**EAPP – E2F-associated phosphoprotein in Homo sapiens**

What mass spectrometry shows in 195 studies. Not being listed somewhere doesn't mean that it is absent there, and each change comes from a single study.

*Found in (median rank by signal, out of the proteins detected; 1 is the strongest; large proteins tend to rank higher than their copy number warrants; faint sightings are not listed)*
• UM-UC-3 cells | #1800 of 5200 (1 study)
• HEK293 Flp-In cells | #2300 of 8400 (1 study)
• Flp-In 293 cells | #2400 of 7700 (1 study)
• telencephalic organoids | #2500 of 5900 (1 study)
• MFM223 and MDA-MB-231 cells | #2700 of 6900 (1 study)
• HaCaT cells (Homo sapiens with Human alphaherpesvirus 1) | #2600 of 5800 (1 study)
• HL-60 cells | #2100 of 3800 (1 study)
• Kasumi-1 cells | #2000 of 3000 (1 study)
• T-ALL cells | #3100 of 7500 (1 study)
• LS174T cells | #2800 of 6000 (1 study)
• LP-1 cells | #3300 of 8100 (1 study)
• OCI-AML3 cells | #2000 of 2900 (1 study)
• lymphoma cell lines | #3700 of 9100 (1 study)
• KM12C cells | #3200 of 6800 (1 study)
• Huh7 cells | #3300 of 7200 (3 studies, 1200 to 6600)
• GSC456 glioblastoma stem cells | #3300 of 7000 (1 study)
• OPM-2 cells | #3600 of 8100 (1 study)
• NLF cells | #2400 of 3600 (1 study)
• SEM cells | #3700 of 8100 (1 study)
• HT-1080 cells | #3800 of 8500 (2 studies, 3400 to 4300)
• colon cancer cells | #3300 of 6100 (1 study)
• iPSC-derived neurons | #3200 of 5700 (2 studies, 2800 to 3600)
• KM12L4a cells | #3200 of 5600 (1 study)
• NBL-S cells | #2700 of 3900 (1 study)
• mammary epithelial and breast cancer cell lines | #2800 of 4300 (1 study)
• KM12SM cells | #3600 of 6700 (1 study)
• MIA PaCa-2 cells | #3600 of 6900 (2 studies, 2300 to 5000)
• HAP1 cells | #3800 of 7400 (4 studies, 2300 to 5400)
• SH-SY5Y cells | #4300 of 9400 (5 studies, 3900 to 5300)
• HCT116 cells | #4100 of 8300 (7 studies, 4000 to 6000)
• MCF-7 cells | #3700 of 6600 (12 studies, middle half 3500 to 4100)
• BT-549 cells | #3800 of 7000 (1 study)
• AsPC-1 cells | #3700 of 6700 (1 study)
• SW480 cells | #3800 of 6900 (3 studies, 3500 to 5400)
• A549 cells (Homo sapiens with Influenza A virus) | #4300 of 8800 (2 studies, 3900 to 4600)
• SW620 cells | #3800 of 6700 (2 studies, 3500 to 4000)
• EBC-1 cells | #3900 of 7100 (1 study)
• DAOY cells | #3900 of 7000 (1 study)
• T47D cells | #3500 of 5800 (2 studies, 3000 to 4100)
• neural progenitor cells | #4000 of 7300 (3 studies, 3900 to 4400)
• bladder cancer cell lines | #3200 of 4900 (1 study)
• Ishikawa cells | #3800 of 6800 (1 study)
• HEK293 cells | #4100 of 7700 (11 studies, middle half 3900 to 5200)
• SK-MEL-2 cells | #3900 of 6600 (1 study)
• RKO cells | #4100 of 7300 (2 studies, 4000 to 4200)
• HEK293T cells | #4100 of 7200 (14 studies, middle half 3200 to 4900)
• hESC-derived organoids | #4100 of 7200 (1 study)
• MV4-11 cells | #3800 of 6000 (2 studies, 1400 to 6300)
• HepG2 cells | #4400 of 7800 (10 studies, middle half 3500 to 5200)
• embryonic stem cells | #4700 of 9000 (3 studies, 4200 to 5700)
• JJN-3 cells | #4600 of 8400 (1 study)
• LNCaP cells | #4500 of 7800 (2 studies, 4300 to 4700)
• embryoid bodies | #4300 of 7200 (1 study)
• K562 cells | #4300 of 7200 (8 studies, middle half 1700 to 5000)
• MDA-MB-231 cells | #4400 of 7300 (6 studies, 3100 to 6100)
• QBI-293 cells | #4300 of 7000 (1 study)
• fibroblasts (Homo sapiens with human cytomegalovirus) | #4200 of 6600 (1 study)
• VL-17A cells | #4100 of 6100 (1 study)
• MM.1S cells | #4300 of 7000 (3 studies, 4300 to 5800)
• Merkel cell carcinoma xenograft tumor (Homo sapiens with Mus musculus) | #5400 of 11000 (1 study)
• mobilized peripheral blood CD34+ cells | #4800 of 8300 (1 study)
• BT-474 cells | #4700 of 8000 (2 studies, 4000 to 5400)
• A549 cells | #4600 of 7700 (12 studies, middle half 3300 to 4800)
• Ramos cells | #4400 of 6800 (1 study)
• H460 cells | #4300 of 6500 (1 study)
• MelJuSo cells | #4300 of 6700 (1 study)
• NCI-H2030 cells | #4700 of 7900 (1 study)
• HFFF-TERT fibroblasts (Homo sapiens with human cytomegalovirus) | #4000 of 5800 (1 study)
• leukemic stem/progenitor cells | #4700 of 7800 (1 study)
• Jurkat cells | #4600 of 7600 (6 studies, 3500 to 5400)
• MCF7 and T47D cells | #4600 of 7400 (1 study)
• MOLM-13 cells | #4300 of 6600 (2 studies, 2400 to 6300)
• A375 cells | #4800 of 8000 (5 studies, 1700 to 5100)
• induced pluripotent stem cells | #4800 of 7800 (4 studies, 1500 to 5400)
• KBM-7 cells | #4700 of 7500 (1 study)
• SNU-C5 cells | #4800 of 8000 (1 study)
• lentoid bodies | #5100 of 8700 (1 study)
• BLM cells | #4800 of 7700 (1 study)
• LM2 cells | #4700 of 7400 (1 study)
• A-498 cells | #4700 of 7400 (1 study)
• KM12 cells | #4500 of 6700 (1 study)
• SK-MEL-147 cells | #4900 of 8000 (1 study)
• iPSC-derived cardiomyocytes | #5100 of 8600 (2 studies, 4300 to 5900)
• SNU-C5 cells (Homo sapiens with Escherichia coli) | #5300 of 9100 (1 study)
• H441 cells | #4800 of 7600 (1 study)
• melanoma cells | #4800 of 7400 (1 study)
• AML cells | #4600 of 6600 (1 study)
• WM239A cells | #4800 of 7100 (1 study)
• NCI-H660 cells | #5500 of 9500 (1 study)
• HaCaT cells | #5200 of 8400 (3 studies, 2500 to 5600)
• A2780 cells | #4900 of 7300 (1 study)
• DLD-1 cells | #5500 of 9300 (2 studies, 5200 to 5800)
• 22Rv1 cells | #4900 of 7300 (1 study)
• GAMG cells | #4900 of 7400 (1 study)
• RC-K8 cells | #5200 of 7800 (1 study)
• SW1990 cells | #4900 of 7000 (1 study)
• PC-3 cells | #5400 of 8300 (2 studies, 4600 to 6100)
• T-REx-293 cells | #5600 of 8900 (1 study)
• mesenchymal stem cells | #5100 of 7500 (1 study)
• LPS141 cells | #5400 of 8200 (1 study)
• NCI-H929 cells | #5500 of 8500 (1 study)
• EA.hy926 cells | #5300 of 7900 (2 studies, 4400 to 6200)
• mammary xenograft tumor (Homo sapiens with Mus musculus) | #5400 of 8300 (1 study)
• NCI-H1975 cells | #5300 of 7900 (1 study)
• HFFF-TERT fibroblasts (Homo sapiens with Human betaherpesvirus 5) | #5300 of 7800 (1 study)
• cultured cancer cells | #5500 of 8300 (1 study)
• Flp-In T-REx 293 cells | #5700 of 8300 (1 study)
• MAST109 cells | #5800 of 8700 (1 study)
• PANC-1 cells | #5800 of 8600 (1 study)
• OVCAR-3 cells | #5900 of 8700 (2 studies, 4900 to 6800)
• Mast97 cells | #5900 of 8700 (1 study)
• trophectoderm-like cells | #5900 of 8600 (1 study)
• LS180 cells | #6800 of 11000 (1 study)
• ovarian tumor | #6100 of 8900 (1 study)
• 1321N1 cells | #6800 of 11000 (1 study)
• foreskin fibroblasts | #6100 of 8800 (1 study)
• MDA-MB-468 cells | #6800 of 11000 (1 study)
• prostate cancer cells | #6700 of 9600 (1 study)
• SK-MEL-28 cells | #7500 of 11000 (1 study)

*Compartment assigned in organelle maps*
• nucleus | U2OS cells, NCI-H1568 cells, NCI-H1975 cells, NCI-H2009 cells

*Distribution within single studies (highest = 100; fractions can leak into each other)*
• MCF7 cells 100, LCC2 cells 78, SK-BR-3 cells 59, HCC1954 cells 58, down to HCC70 cells 41
• MCF7 cells 100, T47D cells 65, SUM149PT cells 59, HCC1419 cells 54, down to MDA-MB-157 cells 42
• HCC1937 cells 100, BT-549 cells 70, MDA-MB-453 cells 70, SUM185PE cells 63, down to HCC2157 cells 38
• MCF7 cells 100, SK-MEL-2 cells 56, NCI-H2030 cells 52, BLM cells 47, down to A431 cells 21

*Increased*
• human A375 melanoma cells | gemcitabine (20 nM, 24 h) vs untreated | 1.7× (n=3)
• primary B cells isolated from human peripheral blood and cultured | EBV infection (4 days) vs uninfected | 1.3× (n=3)
• human HEK293 wild-type cells | hypoxia (1% O2, 1 week) vs normoxia (21% O2) | 1.6× (n=3)
• human HEK293T cells | chronic heat stress 39 °C for 1 day vs 37 °C, wild type | 1.5× (n=3)
• human HFFF-TERT fibroblasts | MG132 (from 2 h after infection) vs no MG132, in vaccinia virus infection at 12 h | 1.5× (n=3)
• human induced pluripotent stem cells 201B7 vs human dermal fibroblasts HDF1388 in culture | iPSC 201B7 vs parental dermal fibroblasts | quantified only in iPSC (n=3)
• human K029A melanoma cells | chronic BRAF-inhibitor resistant vs parental, both DMSO-treated | 1.7× (n=3)
• human MIA PaCa-2 pancreatic cancer cells | hydroxychloroquine vs water control | quantified only in HCQ (n=3)
• human PSN1 pancreatic cancer cells | JNJ-64619178 plus indisulam (96 h) vs DMSO | 2.3× (n=8)
• PMA-differentiated human THP-1 macrophages | MVA infection with cytosine arabinoside (12 h) vs mock-infected (12 h) | 1.3× (n=2)
• human UM-Chor1 chordoma cells expressing Cas9 | TBXT-inhibiting DARPin D4 vs control DARPin E3_5, both with non-targeting sgRNA | 1.8× (n=3)

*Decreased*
• human A549-ACE2 cells | SARS-CoV-2 infection (24 h) vs uninfected | 1.4× (n=2)
• CD34-positive hematopoietic stem cells from mobilized peripheral blood of healthy donors, expanded in vitro | 14 days on 3D PDMS scaffolds vs day 0 | 1.7× (n=4)
• human HMC3 microglial cells | narciclasine (24 h) vs DMSO | 3.5× (n=3)
• human HMC3 microglial cells | Torin2 (24 h) vs DMSO | 2× (n=3)
• proliferative early-passage human IMR90 lung fibroblasts | serum starvation (0.01% FBS, 1 day) vs complete medium | 1.8× (n=3)
• human hiPSC-derived Ngn2-induced neurons vs human hiPSCs | Ngn2-induced neurons (18 days) vs hiPSCs | 11× (n=2)
• H9 human embryonic stem cells differentiating into induced neurons by NGN2 induction | day 8 vs day 0 of neuronal differentiation | 1.3× (n=2)
• human iPSC-derived cells carrying doxycycline-inducible NGN2, cultured feeder-free | day 7 of neuronal induction vs undifferentiated iPSCs | 1.5× (n=3)
• human iPSC-derived cardiomyocytes | day 60 vs day 5 of maturation, cTnC D65A mutant | quantified only in D65A day 5 (n=3)
• human LNCaP cells grown in charcoal-stripped serum medium | 10 nM R1881 vs ethanol vehicle | 1.8× (n=3)
• human MDA-MB-231 breast cancer cells | palbociclib (7 days) vs DMSO, in serum-containing medium | 2.2× (n=2)
• human MDA-MB-231 breast cancer cells | palbociclib (7 days) vs DMSO, serum-free medium for the last 24 h | 1.8× (n=3)
• human PC3 cells | compound T (48 h) vs DMSO | 2.1× (n=3)
• human PC-3 prostate cancer cells | β-boswellic acid (50 µM, 48 h) vs untreated | 1.5× (n=3)
• human RPE1 cells arrested in G1 with palbociclib | palbociclib alone (enlarged) vs palbociclib plus Torin1 for 6 days | 1.8× (n=3)
• human SH-SY5Y neuroblastoma cells | differentiated vs undifferentiated, wild type | 4× (n=3)
• human SH-SY5Y neuroblastoma cells | FT671 vs DMSO, undifferentiated | 2.5× (n=3)
• human SH-SY5Y neuroblastoma cells | differentiation for 10 days vs undifferentiated, wild type | 1.5× (n=3)

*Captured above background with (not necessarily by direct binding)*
• APEX proximity-labelling streptavidin pull-downs from human HEK293 cells expressing mu-opioid receptor | EYA4-APEX vs cytosolic APEX | 5.7× (n=3)

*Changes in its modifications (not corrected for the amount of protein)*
• S109 and/or S111 phosphorylation (Q56P03): human A549-ACE2 cells | SARS-CoV-2 infection (24 h) vs mock | 1.7× higher (n=3)
• S111 phosphorylation (Q56P03): human SW837 colorectal cancer cells | MRTX1257 (72 h) vs DMSO | 1.8× higher (n=4)
• S82 phosphorylation (Q56P03): human BL-2 Burkitt lymphoma cells | 30 min anti-IgM stimulation vs unstimulated, both with DMSO solvent | 1.7× higher (n=2)
• T121 phosphorylation (Q56P03): mononuclear cells from acute myeloid leukemia patient blood, snap-frozen | overnight delay vs direct processing, both snap-frozen | quantified only in overnight, snap-frozen (n=2)